Plasmodium falciparum PF3D7_1303400 LisH domain-containing protein, putative

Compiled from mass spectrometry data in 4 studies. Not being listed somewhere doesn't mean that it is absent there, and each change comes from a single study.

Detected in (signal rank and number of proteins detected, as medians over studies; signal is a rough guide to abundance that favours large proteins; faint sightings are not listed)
- asexual blood stage (Plasmodium falciparum with Homo sapiens) [no. 1200 of 5900 (1 study)]
- cultured cells (Plasmodium falciparum with Homo sapiens) [no. 1400 of 2600 (1 study)]
- cultured cells [no. 1800 of 3800 (2 studies, 1700 to 2000)]
- gametocytes [no. 2400 of 4300 (1 study)]